## sdhD – Succinate dehydrogenase hydrophobic membrane anchor subunit in Pseudomonas aeruginosa [Q9I3D6]

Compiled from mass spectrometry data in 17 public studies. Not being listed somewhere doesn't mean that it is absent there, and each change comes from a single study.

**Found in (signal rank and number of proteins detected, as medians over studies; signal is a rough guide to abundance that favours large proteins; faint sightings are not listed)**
• intracellular in epithelial cells (Pseudomonas aeruginosa with Homo sapiens) — rank 220 of 4200 (1 study)
• cultured cells (Pseudomonas aeruginosa with Pseudomonas phage phiKZ) — rank 510 of 3000 (2 studies, 220 to 810)
• cultured cells — rank 720 of 2800 (13 studies, middle half 480 to 800)
• pellicle biofilm — rank 1100 of 1800 (1 study)

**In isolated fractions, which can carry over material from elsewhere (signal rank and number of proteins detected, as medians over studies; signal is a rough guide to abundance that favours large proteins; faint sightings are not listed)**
• cultured cells, extracellular vesicles — rank 260 of 1500 (2 studies, 200 to 330)
• cultured cells, soluble fraction — rank 380 of 2200 (1 study)

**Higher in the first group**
• Pseudomonas aeruginosa cultured in LB medium to early stationary phase; oxaborole-resistant mutant 5 vs wild type: 3.8x (n=4)
• Pseudomonas aeruginosa cultured in LB medium to early stationary phase; oxaborole-resistant mutant 7 vs wild type: 4.2x (n=4)
• Pseudomonas aeruginosa cultured in LB medium to early stationary phase; oxaborole-resistant mutant 10 vs wild type: 4x (n=4)
• Pseudomonas aeruginosa cultured in LB medium to early stationary phase; oxaborole-resistant mutant 11 vs wild type: 2.6x (n=4)

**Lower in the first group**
• Pseudomonas aeruginosa clinical isolate LESB58 grown in cation-adjusted Mueller-Hinton broth; hydrogen peroxide (2 h) vs untreated 2 h control: 6.5x (n=4)